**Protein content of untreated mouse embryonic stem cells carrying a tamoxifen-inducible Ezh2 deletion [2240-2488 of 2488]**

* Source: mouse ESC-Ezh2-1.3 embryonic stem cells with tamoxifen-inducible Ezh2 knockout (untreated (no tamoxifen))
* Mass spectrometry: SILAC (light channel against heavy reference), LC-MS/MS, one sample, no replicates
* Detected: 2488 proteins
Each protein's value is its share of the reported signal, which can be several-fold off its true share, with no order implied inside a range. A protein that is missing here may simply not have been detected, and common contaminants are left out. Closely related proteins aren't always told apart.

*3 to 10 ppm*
* Abcb7 – Iron-sulfur clusters transporter ABCB7, mitochondrial [Q61102]
* Adpgk – ADP-dependent glucokinase [Q8VDL4]
* Ahctf1 – Protein ELYS [Q8CJF7]
* Ahcyl1/Ahcyl2 – S-adenosylhomocysteine hydrolase-like protein 1 [Q80SW1]
* Ahdc1 – Transcription factor Gibbin [Q6PAL7]
* Alad – Delta-aminolevulinic acid dehydratase [P10518]
* Armc8 – Armadillo repeat-containing protein 8 [Q9DBR3]
* Atp2b1 – Plasma membrane calcium-transporting ATPase 1 [G5E829]
* Bst2 – Bone marrow stromal antigen 2 [Q8R2Q8]
* Capn2 – Calpain-2 catalytic subunit [O08529]
* Card10 – Caspase recruitment domain-containing protein 10 [P58660]
* Ccdc124 – Coiled-coil domain-containing protein 124 [Q9D8X2]
* Cgn – Cingulin [P59242]
* Cip2a – Protein CIP2A [Q8BWY9]
* Coq9 – Ubiquinone biosynthesis protein COQ9, mitochondrial [Q8K1Z0]
* Cox6a1 – Cytochrome c oxidase subunit 6A1, mitochondrial [P43024]
* Cpox – Oxygen-dependent coproporphyrinogen-III oxidase, mitochondrial [P36552]
* Ctdp1 – RNA polymerase II subunit A C-terminal domain phosphatase [Q7TSG2]
* Ctsc – Dipeptidyl peptidase 1 [P97821]
* Cwc27 – Spliceosome-associated protein CWC27 homolog [Q3TKY6]
* Dcaf8 – DDB1- and CUL4-associated factor 8 [Q8N7N5]
* Dlg1 – Disks large homolog 1 [Q811D0]
* Elovl5 – Very long chain fatty acid elongase 5 [Q8BHI7]
* Elp2 – Elongator complex protein 2 [Q91WG4]
* Eno3 – Beta-enolase [P21550]
* Erf – ETS domain-containing transcription factor ERF [P70459]
* Etnk1 – Ethanolamine kinase 1 [Q9D4V0]
* Exosc8 – Exosome complex component RRP43 [Q9D753]
* Fundc2 – FUN14 domain-containing protein 2 [Q9D6K8]
* Gfus – GDP-L-fucose synthase [P23591]
* Ggct – Gamma-glutamylcyclotransferase [Q9D7X8]
* Gid8 – Glucose-induced degradation protein 8 homolog [Q9D7M1]
* Gna11 – Guanine nucleotide-binding protein subunit alpha-11 [P21278]
* Gng5 – Guanine nucleotide-binding protein G(I)/G(S)/G(O) subunit gamma-5 [Q80SZ7]
* Gtf2e2 – General transcription factor IIE subunit 2 [Q9D902]
* Gtf3c4 – General transcription factor 3C polypeptide 4 [Q8BMQ2]
* Hpcal1/Hpca – Hippocalcin-like protein 1 [P62748]
* Ina – Alpha-internexin [P46660]
* Ints9 – Integrator complex subunit 9 [Q8K114]
* Iscu – Iron-sulfur cluster assembly enzyme ISCU [Q9D7P6]
* Khnyn – Protein KHNYN [Q80U38]
* Lamp2 – Lysosome-associated membrane glycoprotein 2 [P17047]
* Lamtor5 – Ragulator complex protein LAMTOR5 [Q9D1L9]
* Larp7 – La-related protein 7 [Q05CL8]
* Lsm14a – Protein LSM14 homolog A [Q8K2F8]
* Luzp1 – Leucine zipper protein 1 [Q8R4U7]
* Map1b – Microtubule-associated protein 1B [P14873]
* Me1 – NADP-dependent malic enzyme [P06801]
* Mki67 – Proliferation marker protein Ki-67 [E9PVX6]
* Morf4l2 – Mortality factor 4-like protein 2 [Q9R0Q4]
* Mrpl20 – Large ribosomal subunit protein bL20m [Q9CQL4]
* Mrpl22 – Large ribosomal subunit protein uL22m [Q8BU88]
* Mrpl28 – Large ribosomal subunit protein bL28m [Q9D1B9]
* Mrps2 – Small ribosomal subunit protein uS2m [Q924T2]
* Mrps30 – Large ribosomal subunit protein mL65 [Q9D0G0]
* Mrps6 – Small ribosomal subunit protein bS6m [P58064]
* Mtnd4 – NADH-ubiquinone oxidoreductase chain 4 [P03911]
* Naa20 – N-alpha-acetyltransferase 20 [P61600]
* Ndufa12 – NADH dehydrogenase [ubiquinone] 1 alpha subcomplex subunit 12 [Q7TMF3]
* Nit1 – Deaminated glutathione amidase [Q8VDK1]
* Nln – Neurolysin, mitochondrial [Q91YP2]
* Nt5c2 – Cytosolic purine 5'-nucleotidase [Q3V1L4]
* Nudt16l1 – Tudor-interacting repair regulator protein [Q8VHN8]
* Nup210 – Nuclear pore membrane glycoprotein 210 [Q9QY81]
* Osgep – tRNA N6-adenosine threonylcarbamoyltransferase [Q8BWU5]
* Parg – Poly(ADP-ribose) glycohydrolase [O88622]
* Pcyt1b/Pcyt1a – Choline-phosphate cytidylyltransferase B [Q811Q9]
* Pds5b – Sister chromatid cohesion protein PDS5 homolog B [Q4VA53]
* Pdxdc1 – Pyridoxal-dependent decarboxylase domain-containing protein 1 [Q99K01]
* Pgap1 – GPI inositol-deacylase [Q3UUQ7]
* Plpbp – Pyridoxal phosphate homeostasis protein [Q9Z2Y8]
* Pls3/Lcp1 – Plastin-3 [Q99K51]
* Pnkp – Bifunctional polynucleotide phosphatase/kinase [Q9JLV6]
* Pola1 – DNA polymerase alpha catalytic subunit [P33609]
* Prps2 – Ribose-phosphate pyrophosphokinase 2 [Q9CS42]
* Rab8a/Rab8b – Ras-related protein Rab-8A [P55258]
* Rabggta – Geranylgeranyl transferase type-2 subunit alpha [Q9JHK4]
* Rabif – Guanine nucleotide exchange factor MSS4 [Q91X96]
* Rbm28 – RNA-binding protein 28 [Q8CGC6]
* Renbp – N-acylglucosamine 2-epimerase [P82343]
* Ripk3 – Receptor-interacting serine/threonine-protein kinase 3 [Q9QZL0]
* Rnaset2b/Rnaset2a – Ribonuclease T2-B [C0HKG6]
* Rybp – RING1 and YY1-binding protein [Q8CCI5]
* Slc4a7 – Sodium bicarbonate cotransporter 3 [Q8BTY2]
* Slc7a3 – Cationic amino acid transporter 3 [P70423]
* Smchd1 – Structural maintenance of chromosomes flexible hinge domain-containing protein 1 [Q6P5D8]
* Sp1 – Transcription factor Sp1 [O89090]
* Spcs2 – Signal peptidase complex subunit 2 [Q9CYN2]
* Srxn1 – Sulfiredoxin-1 [Q9D975]
* Ssu72 – RNA polymerase II subunit A C-terminal domain phosphatase SSU72 [Q9CY97]
* Sun1 – SUN domain-containing protein 1 [Q9D666]
* Syne2 – Nesprin-2 [Q6ZWQ0]
* Thumpd3 – tRNA (guanine(6)-N(2))-methyltransferase THUMP3 [P97770]
* Top1 – DNA topoisomerase 1 [Q04750]
* Tp53bp1 – TP53-binding protein 1 [P70399]
* Tprkb – EKC/KEOPS complex subunit Tprkb [Q8QZZ7]
* Trir – Telomerase RNA component interacting RNase [Q9D735]
* Trp53i11 – Tumor protein p53-inducible protein 11 [Q4QQM4]
* Txnip – Thioredoxin-interacting protein [Q8BG60]
* Ubl5 – Ubiquitin-like protein 5 [Q9EPV8]
* Ubxn4 – UBX domain-containing protein 4 [Q8VCH8]
* Usp8 – Ubiquitin carboxyl-terminal hydrolase 8 [Q80U87]
* Vma22 – Vacuolar ATPase assembly protein VMA22 [Q8VE99]
* Vps35l – VPS35 endosomal protein-sorting factor-like [Q8BWQ6]
* Ythdc1 – YTH domain-containing protein 1 [E9Q5K9]
* Zmym4 – Zinc finger MYM-type protein 4 [A2A791]
* Znf462 – Zinc finger protein 462 [B1AWL2]
* Zwilch – Protein zwilch homolog [Q8R060]

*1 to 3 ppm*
* Abcc4 – ATP-binding cassette sub-family C member 4 [E9Q236]
* Aco1 – Cytoplasmic aconitate hydratase [P28271]
* Acsl1/Acsl5 – Long-chain-fatty-acid--CoA ligase 1 [P41216]
* Acsl4 – Long-chain-fatty-acid--CoA ligase 4 [Q9QUJ7]
* Apobec3 – DNA dC->dU-editing enzyme APOBEC-3 [Q99J72]
* Atp6v0a1 – V-type proton ATPase 116 kDa subunit a 1 [Q9Z1G4]
* Atp6v1d – V-type proton ATPase subunit D [P57746]
* Brcc3 – Lys-63-specific deubiquitinase BRCC36 [P46737]
* Ccdc86 – Coiled-coil domain-containing protein 86 [Q9JJ89]
* Ccna2 – Cyclin-A2 [P51943]
* Chmp1a – Charged multivesicular body protein 1a [Q921W0]
* Ckap2 – Cytoskeleton-associated protein 2 [Q3V1H1]
* Cnot11 – CCR4-NOT transcription complex subunit 11 [Q9CWN7]
* Cnot3 – CCR4-NOT transcription complex subunit 3 [Q8K0V4]
* Coa6 – Cytochrome c oxidase assembly factor 6 homolog [Q8BGD8]
* Cog7 – Conserved oligomeric Golgi complex subunit 7 [Q3UM29]
* Cops7b – COP9 signalosome complex subunit 7b [Q8BV13]
* Crtap – Cartilage-associated protein [Q9CYD3]
* Cryz – Quinone oxidoreductase [P47199]
* Ctc1 – CST complex subunit CTC1 [Q5SUQ9]
* Dbn1 – Drebrin [Q9QXS6]
* Dcaf1 – DDB1- and CUL4-associated factor 1 [Q80TR8]
* Ddx52 – Probable ATP-dependent RNA helicase DDX52 [Q8K301]
* Ddx54 – ATP-dependent RNA helicase DDX54 [Q8K4L0]
* Dido1 – Death-inducer obliterator 1 [Q8C9B9]
* Dnaaf5 – Dynein axonemal assembly factor 5 [B9EJR8]
* Dnajc3 – DnaJ homolog subfamily C member 3 [Q91YW3]
* Ecpas – Proteasome adapter and scaffold protein ECM29 [Q6PDI5]
* Ecsit – Evolutionarily conserved signaling intermediate in Toll pathway, mitochondrial [Q9QZH6]
* Ephx2 – Bifunctional epoxide hydrolase 2 [P34914]
* Exosc4 – Exosome complex component RRP41 [Q921I9]
* Fads1 – Acyl-CoA (8-3)-desaturase [Q920L1]
* Fah – Fumarylacetoacetase [P35505]
* Fam3c – Protein FAM3C [Q91VU0]
* Fbxo15 – F-box only protein 15 [Q9QZN0]
* Gale – UDP-glucose 4-epimerase [Q8R059]
* Gtf2b – Transcription initiation factor IIB [P62915]
* Gtse1 – G2 and S phase-expressed protein 1 [Q8R080]
* H2bc1 – Histone H2B type 1-A [P70696]
* Hao2 – 2-Hydroxyacid oxidase 2 [Q9NYQ2]
* Hpf1 – Histone PARylation factor 1 [Q8CFE2]
* Hspa1a/Hspa1b – Heat shock 70 kDa protein 1A [Q61696]
* Impa2 – Inositol monophosphatase 2 [Q91UZ5]
* IntS13 – Integrator complex subunit 13 [Q8QZV7]
* Ireb2 – Iron-responsive element-binding protein 2 [Q811J3]
* Itpr3 – Inositol 1,4,5-trisphosphate-gated calcium channel ITPR3 [P70227]
* Kdm2b – Lysine-specific demethylase 2B [Q6P1G2]
* Kif20b – Kinesin-like protein KIF20B [Q80WE4]
* Lima1 – LIM domain and actin-binding protein 1 [Q9ERG0]
* Lpcat1 – Lysophosphatidylcholine acyltransferase 1 [Q3TFD2]
* Lrp2 – Low-density lipoprotein receptor-related protein 2 [A2ARV4]
* Macroh2a2 – Core histone macro-H2A.2 [Q8CCK0]
* Mageb4 – Melanoma-associated antigen B4 [A2A9R3]
* Map4k4/Tnik/Mink1 – Mitogen-activated protein kinase kinase kinase kinase 4 [P97820]
* Mlf2 – Myeloid leukemia factor 2 [Q99KX1]
* Mreg – Melanoregulin [Q6NVG5]
* Mrgbp – MRG/MORF4L-binding protein [Q9DAT2]
* Mrpl24 – Large ribosomal subunit protein uL24m [Q9CQ06]
* Mrpl43 – Large ribosomal subunit protein mL43 [Q99N89]
* Mrpl9 – Large ribosomal subunit protein bL9m [Q99N94]
* Mrps24 – Small ribosomal subunit protein uS3m [Q9CQV5]
* Naa30 – N-alpha-acetyltransferase 30 [Q8CES0]
* Ncoa3 – Nuclear receptor coactivator 3 [O09000]
* Ndufv3 – NADH dehydrogenase [ubiquinone] flavoprotein 3, mitochondrial [Q8BK30]
* Nelfb – Negative elongation factor B [Q8C4Y3]
* Nmt2 – Glycylpeptide N-tetradecanoyltransferase 2 [O70311]
* Nol8 – Nucleolar protein 8 [Q3UHX0]
* Nudcd3 – NudC domain-containing protein 3 [Q8R1N4]
* Nudt2 – Bis(5'-nucleosyl)-tetraphosphatase [asymmetrical] [P56380]
* Nxn – Nucleoredoxin [P97346]
* Ociad1 – OCIA domain-containing protein 1 [Q9CRD0]
* Osbpl9 – Oxysterol-binding protein-related protein 9 [A2A8Z1]
* Pcm1 – Pericentriolar material 1 protein [Q9R0L6]
* Pdhx – Pyruvate dehydrogenase protein X component, mitochondrial [Q8BKZ9]
* Pelo – Protein pelota homolog [Q80X73]
* Plcd1 – 1-phosphatidylinositol 4,5-bisphosphate phosphodiesterase delta-1 [Q8R3B1]
* Pmm2 – Phosphomannomutase 2 [Q9Z2M7]
* Pofut1 – GDP-fucose protein O-fucosyltransferase 1 [Q91ZW2]
* Pogz – Pogo transposable element with ZNF domain [Q8BZH4]
* Pola2 – DNA polymerase alpha subunit B [P33611]
* Ppp2r5a – Serine/threonine-protein phosphatase 2A 56 kDa regulatory subunit alpha isoform [Q6PD03]
* Ppp3ca/Ppp3cb/Ppp3cc – Protein phosphatase 3 catalytic subunit alpha [P63328]
* Ppp4r2 – Serine/threonine-protein phosphatase 4 regulatory subunit 2 [Q0VGB7]
* Preb – Guanine nucleotide-exchange factor SEC12 [Q9WUQ2]
* Prkag1 – 5'-AMP-activated protein kinase subunit gamma-1 [O54950]
* Prmt7 – Protein arginine N-methyltransferase 7 [Q922X9]
* Psme3ip1 – PSME3-interacting protein [Q91WE2]
* Psmg2 – Proteasome assembly chaperone 2 [Q9EST4]
* Ptbp3 – Polypyrimidine tract-binding protein 3 [Q8BHD7]
* Rad50 – DNA repair protein RAD50 [P70388]
* Rbfox3/Rbfox2/Rbfox1 – RNA binding protein fox-1 homolog 3 [Q8BIF2]
* Rida – 2-iminobutanoate/2-iminopropanoate deaminase [P52760]
* Rnaseh2a – Ribonuclease H2 subunit A [Q9CWY8]
* RO60 – RNA-binding protein Ro60 [O08848]
* Sap130 – Histone deacetylase complex subunit SAP130 [Q8BIH0]
* Sec23a – Protein transport protein Sec23A [Q01405]
* Slc35f2 – Solute carrier family 35 member F2 [Q7TML3]
* Snx1 – Sorting nexin-1 [Q9WV80]
* Snx12 – Sorting nexin-12 [O70493]
* Spin1/Spin2c – Spindlin-1 [Q61142]
* Ssbp2/Ssbp3 – Single-stranded DNA-binding protein 2 [Q9CYZ8]
* Sypl1 – Synaptophysin-like protein 1 [O09117]
* Taf7 – Transcription initiation factor TFIID subunit 7 [Q9R1C0]
* Tbcd – Tubulin-specific chaperone D [Q8BYA0]
* Tmtc3 – Protein O-mannosyl-transferase TMTC3 [Q8BRH0]
* Tns3 – Tensin-3 [Q5SSZ5]
* Trappc11 – Trafficking protein particle complex subunit 11 [B2RXC1]
* Trim27 – Zinc finger protein RFP [Q62158]
* Ttc27 – Tetratricopeptide repeat protein 27 [Q8CD92]
* Ube2h – Ubiquitin-conjugating enzyme E2 H [P62257]
* Ugp2 – UTP--glucose-1-phosphate uridylyltransferase [Q91ZJ5]
* Usp15 – Ubiquitin carboxyl-terminal hydrolase 15 [Q8R5H1]
* Usp34 – Ubiquitin carboxyl-terminal hydrolase 34 [Q6ZQ93]
* Vrk1 – Serine/threonine-protein kinase VRK1 [Q80X41]
* Yes1/Fyn/Src – Tyrosine-protein kinase Yes [Q04736]
* Zc3h11a – Zinc finger CCCH domain-containing protein 11A [Q6NZF1]
* Zc3h4 – Zinc finger CCCH domain-containing protein 4 [Q6ZPZ3]
* Zdbf2 – DBF4-type zinc finger-containing protein 2 homolog [Q5SS00]
* Zfp120 – Zinc finger protein 120 [Q8BZW4]
* Zfr – Zinc finger RNA-binding protein [O88532]
* Znf423 – Zinc finger protein 423 [Q80TS5]
* Znhit3 – Zinc finger HIT domain-containing protein 3 [Q9CQK1]

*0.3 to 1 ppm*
* Aacs – Acetoacetyl-CoA synthetase [Q9D2R0]
* Cand2 – Cullin-associated NEDD8-dissociated protein 2 [Q6ZQ73]
* Commd3 – COMM domain-containing protein 3 [Q63829]
* Dctn1 – Dynactin subunit 1 [O08788]
* Exoc4 – Exocyst complex component 4 [O35382]
* Frg1 – Protein FRG1 [P97376]
* Gmpr2 – GMP reductase 2 [Q99L27]
* Gna13 – Guanine nucleotide-binding protein subunit alpha-13 [P27601]
* Gnpat – Dihydroxyacetone phosphate acyltransferase [P98192]
* Hgs – Hepatocyte growth factor-regulated tyrosine kinase substrate [Q99LI8]
* Higd1a – HIG1 domain family member 1A, mitochondrial [Q9JLR9]
* Map7 – Ensconsin [O88735]
* Naa40 – N-alpha-acetyltransferase 40 [Q8VE10]
* Ncapd3 – Condensin-2 complex subunit D3 [Q6ZQK0]
* Smn1 – Survival motor neuron protein [P97801]
* Strn3 – Striatin-3 [Q9ERG2]
* Utp25 – U3 small nucleolar RNA-associated protein 25 homolog [Q8BTT6]
* Zc3h14 – Zinc finger CCCH domain-containing protein 14 [Q8BJ05]

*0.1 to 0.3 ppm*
* Taf6l – TAF6-like RNA polymerase II p300/CBP-associated factor-associated factor 65 kDa subunit 6L [Q8R2K4]